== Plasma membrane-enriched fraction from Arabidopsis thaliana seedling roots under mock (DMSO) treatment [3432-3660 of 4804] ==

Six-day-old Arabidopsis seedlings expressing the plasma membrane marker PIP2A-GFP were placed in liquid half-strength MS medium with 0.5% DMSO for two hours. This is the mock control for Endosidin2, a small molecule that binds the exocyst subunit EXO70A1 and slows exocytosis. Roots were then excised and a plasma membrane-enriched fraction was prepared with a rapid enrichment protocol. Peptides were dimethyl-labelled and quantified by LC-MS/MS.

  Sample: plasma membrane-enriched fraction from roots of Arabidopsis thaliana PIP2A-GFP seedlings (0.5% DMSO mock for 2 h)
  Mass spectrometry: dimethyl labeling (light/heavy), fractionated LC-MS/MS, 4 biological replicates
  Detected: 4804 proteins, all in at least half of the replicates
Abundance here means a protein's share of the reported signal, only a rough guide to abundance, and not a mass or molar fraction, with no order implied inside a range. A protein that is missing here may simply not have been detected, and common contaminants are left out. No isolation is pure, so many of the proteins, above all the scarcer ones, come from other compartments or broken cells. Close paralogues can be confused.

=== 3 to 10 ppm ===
Pathogen-associated molecular patterns-induced protein A70 (A70); Protein ACTIVITY OF BC1 COMPLEX KINASE 8, chloroplastic (ABC1K8); ABC transporter B family member 14 (ABCB14); ABC transporter F family member 3 (ABCF3); ABC transporter G family member 12 (ABCG12); Calcium-transporting ATPase 12, plasma membrane-type (ACA12); Acyl-CoA-binding domain-containing protein 3 (ACBP3); Aminoaldehyde dehydrogenase ALDH10A8, chloroplastic (ALDH10A8).
Alpha-1,2-mannosyltransferase ALG9 (ALG9); Putative ALA-interacting subunit 2 (ALIS2); ALA-interacting subunit 5 (ALIS5); Aluminum-activated malate transporter 4 (ALMT4); Adenine phosphoribosyltransferase 1, chloroplastic (APT1); Alpha-L-arabinofuranosidase 1 (ASD1); ferredoxin-related (At1g02180); Probable receptor-like protein kinase At1g11050 (At1g11050).
Sulfite exporter TauE/SafE family protein 1 (At1g11540); NAD(P)-linked oxidoreductase superfamily protein (At1g14345); Uncharacterized protein At1g15400 (At1g15400); Protein of unknown function (DUF962) (At1g18720); unknown protein (At1g19370); unknown protein (At1g27300); Glycine--tRNA ligase, mitochondrial 1 (At1g29880); Probable receptor-like protein kinase At1g30570 (At1g30570).
alpha/beta-Hydrolases superfamily protein (AT1G32190); unknown protein (At1g50660); Protein of unknown function (DUF616) (AT1G53040); Late embryogenesis abundant (LEA) hydroxyproline-rich glycoprotein family (At1g54540); alpha/beta-Hydrolases superfamily protein (At1g56630); Large ribosomal subunit protein mL101 (rPPR4) (At1g60770); DNA-directed RNA polymerase family protein (AT1G60850.2); unknown protein (At1g65032).
Nuclear transport factor 2 (NTF2) family protein with RNA binding (RRM-RBD-RNP motifs) domain (AT1G69250); Probable magnesium transporter NIPA4 (At1g71900); Leucine-rich receptor-like protein kinase family protein (AT1G75640.1); unknown protein (AT1G80700); Peroxisomal membrane 22 kDa (Mpv17/PMP22) family protein (At2g14860); NEP-interacting protein 1 (AT2G17750.1); S-adenosyl-L-methionine-dependent methyltransferases superfamily protein (At2g22400); BEST Arabidopsis thaliana protein match is: copper ion binding (TAIR:AT4G32610.1) (AT2G25670).
ARM repeat superfamily protein (At2g26780); Thioredoxin O1, mitochondrial (At2g35010); mitochondrial substrate carrier family protein (At2g35800); Putative ABC1 protein At2g40090 (At2g40090); FUNCTIONS IN: molecular_function unknown (At2g43630); Histidine--tRNA ligase, cytoplasmic (At3g02760); unknown protein (AT3G02900); D-xylose-proton symporter-like 1 (At3g03090).
Zinc finger CCCH domain-containing protein 34 (At3g06410); Peptidase S24/S26A/S26B/S26C family protein (At3g15710); unknown protein (At3g17930); unknown protein (At3g26950); glycosyl hydrolase family protein 43 (AT3G49880.1); unknown protein (At3g50910); RING/U-box superfamily protein (At3g53690); dentin sialophosphoprotein-related (AT3G54760).
TRAM, LAG1 and CLN8 (TLC) lipid-sensing domain containing protein (AT4G10360); Uncharacterized zinc finger CCHC domain-containing protein At4g19190 (At4g19190); Major facilitator superfamily protein (At4g19450); Polyketide cyclase/dehydrase and lipid transport superfamily protein (At4g23680); Probable pectate lyase 18 (At4g24780); Haloacid dehalogenase-like hydrolase (HAD) superfamily protein (At4g26190); KH domain-containing protein At4g26480 (At4g26480); Aspartate--tRNA ligase 1, cytoplasmic (At4g26870).
Alkaline-phosphatase-like family protein (At4g29680); mitochondrial ribosomal protein L11 (AT4G35490.1); PLC-like phosphodiesterases superfamily protein (At4g38690); alpha/beta-Hydrolases superfamily protein (At4g39955); Probable gamma-secretase subunit PEN-2 (At5g09310); Splicing factor 3B subunit 6-like protein (At5g12190); unknown protein (At5g13030); Adenine nucleotide alpha hydrolases-like superfamily protein (At5g17390).
RING/U-box superfamily protein (At5g18760); Protein of unknown function (DUF616) (AT5G42660.1); unknown protein (At5g44860); defense protein-related (At5g48657); embryo defective 2737 (AT5G53860); Protein kinase superfamily protein (At5g56890); Core-2/I-branching beta-1,6-N-acetylglucosaminyltransferase family protein (AT5G57270); Galactose mutarotase-like superfamily protein (At5g57330).
2-oxoglutarate dehydrogenase, E1 component (At5g65750); Chaperone protein dnaJ 1, mitochondrial (ATJ1); Beta-1,3-galactosyltransferase 7 (B3GALT7); Acid beta-fructofuranosidase 4, vacuolar (BFRUCT4); Brefeldin A-inhibited guanine nucleotide-exchange protein 2 (BIG2); Binding partner of ACD11 1 (BPA1); Calmodulin-binding transcription activator 6 (CAMTA6); Cathepsin B-like protease 2 (CATHB2).
Protein COFACTOR ASSEMBLY OF COMPLEX C SUBUNIT B CCB1, chloroplastic (CCB1); Acidic endochitinase (CHIB1); Probable ATP-dependent DNA helicase CHR12 (CHR12); CLIP-associated protein (CLASP); Probable methyltransferase At1g29790 (CLSC5); Probable calcium-binding protein CML40 (CML40); COBRA-like protein 2 (COBL2); Probable carboxylesterase 2 (CXE2).
Calpain-type cysteine protease DEK1 (DEK1); Protein DETOXIFICATION 16 (DTX16); Pyruvate dehydrogenase E1 component subunit alpha-1, mitochondrial (E1 ALPHA); Eukaryotic translation initiation factor 2 subunit alpha (EIF2A); Naringenin,2-oxoglutarate 3-dioxygenase (F3H); Delta(12)-fatty-acid desaturase (FAD2); Ferrochelatase-1, chloroplastic/mitochondrial (FC1); Formin-like protein 7 (FH7).
Protein FIP1 (FIP1); Flavin-containing monooxygenase FMO GS-OX5 (FMOGS-OX5); Superoxide dismutase [Fe] 1, chloroplastic (FSD1); ATP-dependent zinc metalloprotease FTSH 12, chloroplastic (FTSH12); ATP-dependent zinc metalloprotease FTSH 7, chloroplastic (FTSH7); Probable inactive ATP-dependent zinc metalloprotease FTSHI 1, chloroplastic (FTSHI1); Probable fucosyltransferase 5 (FUT5); Glucose-6-phosphate 1-dehydrogenase 6, cytoplasmic (G6PD6).
Golgin candidate 6 (GC6); Probable glutamyl endopeptidase, chloroplastic (GEP); Glycerol kinase (GLPK); ARF guanine-nucleotide exchange factor GNOM (GN); ARF guanine-nucleotide exchange factor GNL1 (GNL1); Serine/threonine-protein kinase GRIK2 (GRIK2); L-gulonolactone oxidase 5 (GULLO5/GULLO6); Protein SCO1 homolog 2, mitochondrial (HCC2).
Cadmium/zinc-transporting ATPase HMA2 (HMA2); IAA-amino acid hydrolase ILR1-like 4 (ILL4); Isopentenyl-diphosphate Delta-isomerase I, chloroplastic (IPP1); Laccase-7 (LAC7); La-related protein 1C (LARP1C); Lectin-like protein LEC (LEC); Probable L-type lectin-domain containing receptor kinase S.7 (LECRKS7); U4/U6 small nuclear ribonucleoprotein PRP4-like protein (LIS).
LEAF RUST 10 DISEASE-RESISTANCE LOCUS RECEPTOR-LIKE PROTEIN KINASE-like 1.3 (LRK10L-1.3); Diaminopimelate decarboxylase 1, chloroplastic (LYSA1/LYSA2); Mannan endo-1,4-beta-mannosidase 7 (MAN7); Membrane protein of ER body 2 (MEB2); Membrin-11 (MEMB11/MEMB12); MA3 DOMAIN-CONTAINING TRANSLATION REGULATORY FACTOR 3 (MRF3); Magnesium transporter MRS2-3 (MRS2-3); Peptide methionine sulfoxide reductase A2 (MRSA2/MSRA3).
Metal tolerance protein C4 (MTPC4); NAD-dependent malic enzyme 2, mitochondrial (NAD-ME2); Aspartic proteinase NANA, chloroplast (NANA); Protein NAP1 (NAP1); NDR1/HIN1-like protein 6 (NHL6); Phosphoethanolamine N-methyltransferase 3 (NMT3); Protein NO VEIN (NOV); DNA-directed RNA polymerase II subunit RPB1 (NRPB1).
DNA-directed RNA polymerase III subunit 1 (NRPC1); 25S rRNA (cytosine-C(5))-methyltransferase NSUN5 (NSUN5); Nuclear pore complex protein NUP85 (NUP85); Nuclear pore complex protein NUP96 (NUP96); Organic cation/carnitine transporter 6 (OCT6); Outer envelope pore protein 21A, chloroplastic (OEP21A); O-fucosyltransferase 30 (OFUT30); O-fucosyltransferase 31 (OFUT31).
Pectin acetylesterase 3 (PAE3); Glutathione gamma-glutamylcysteinyltransferase 1 (PCS1); Protein disulfide isomerase-like 1-2 (PDIL1-2); Peroxisomal ATPase PEX1 (PEX1); ATP-dependent 6-phosphofructokinase 1 (PFK1); 6-phosphogluconate dehydrogenase, decarboxylating 3, chloroplastic (PGD3); CDP-diacylglycerol--glycerol-3-phosphate 3-phosphatidyltransferase 1, chloroplastic/mitochondrial (PGPS1); Phosphate transporter PHO1 homolog 8 (PHO1-H8).
Universal stress protein PHOS32 (PHOS32); Phytolongin Phyl1.1 (PHYL1.1); Plastidial pyruvate kinase 1, chloroplastic (PKP1); Probable protein phosphatase 2C 4 (PLL5); Putative pectinesterase/pectinesterase inhibitor 22 (PME22); Presequence protease 1, chloroplastic/mitochondrial (PREP1); U-box domain-containing protein 41 (PUB41); U-box domain-containing protein 44 (PUB44).
Adenylosuccinate synthetase, chloroplastic (PURA); Vesicle-associated protein 2-2 (PVA22); Insulin-degrading enzyme-like 1, peroxisomal (PXM16); Ras-related protein RABA5b (RABA5B); Polyadenylate-binding protein RBP47B (RBP47B); DEAD-box ATP-dependent RNA helicase 32 (RH32); Homeobox-DDT domain protein RLT1 (RLT1); Ribonuclease 2 (RNS2).
Large ribosomal subunit protein uL24c (RPL24); Small ribosomal subunit protein uS17c (RPS17); Small ribosomal subunit protein uS3m (RPS3); Reticulon-like protein B6 (RTNLB6); 3'(2'),5'-bisphosphate nucleotidase 1 (SAL1); Serine carboxypeptidase-like 11 (SCPL11); Serine carboxypeptidase-like 27 (SCPL27); Assimilatory sulfite reductase (ferredoxin), chloroplastic (SIR).
SNAP25 homologous protein SNAP33 (SNAP33); Squamosa promoter-binding-like protein 14 (SPL14); Thiosulfate sulfurtransferase 16, chloroplastic (STR16); Protein STRUBBELIG (SUB); SWI/SNF complex subunit SWI3D (SWI3D); Protein SWOLLEN 1 (SWO1); Protein trichome birefringence-like 32 (TBL32); Thalianol synthase 1 (THAS1).
Mitochondrial import inner membrane translocase subunit TIM50 (TIM50); Translocase of chloroplast 90, chloroplastic (TOC90); TOM1-like protein 6 (TOL6); Serine/threonine-protein phosphatase PP1 isozyme 3 (TOPP3); Serine/threonine-protein phosphatase PP1 isozyme 8 (TOPP8); Two-pore potassium channel 1 (TPK1); Topless-related protein 1 (TPR1/TPL); Telomere repeat-binding factor 1 (TRB1).
Trafficking protein particle complex II-specific subunit 120 homolog (TRS120); UBP1-associated proteins 1B (UBA1B); Oligouridylate-binding protein 1C (UBP1C); Flavonol 3-O-glucosyltransferase (UGT78D2); Regulator of nonsense transcripts UPF2 (UPF2); UDP-galactose/UDP-glucose transporter 2 (UTR2/UTR4); Vacuolar protein sorting-associated protein 41 homolog (VPS41); Xylogalacturonan beta-1,3-xylosyltransferase (XGD1).
5'-3' exoribonuclease 4 (XRN4); Probable peptide/nitrate transporter At3g43790 (ZIFL2).

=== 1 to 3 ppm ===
Acyl-CoA-binding domain-containing protein 4 (ACBP4); Germin-like protein subfamily T member 2 (At1g18980); unknown protein (At1g21930); Methylthioribose-1-phosphate isomerase (At2g05830); ARM repeat superfamily protein (At2g41830); NAD(P)-binding Rossmann-fold superfamily protein (AT3G01980); TRAF-like family protein (At3g17380); LOCATED IN: endomembrane system (AT3G59090); DNAse I-like superfamily protein (AT4G30900); SNARE associated Golgi protein family (At5g19070); myb family transcription factor (AT5G41020.1); Zinc finger CCCH domain-containing protein 67 (At5g63260); FUNCTIONS IN: molecular_function unknown (At5g65950); Cytochrome P450 708A2 (CYP708A2); GRR1-like protein 1 (GRH1).
U-box domain-containing protein 39 (PUB39); Spermidine synthase 2 (SPDSYN2); Protein TIME FOR COFFEE (TIC); Protein virilizer homolog (VIR).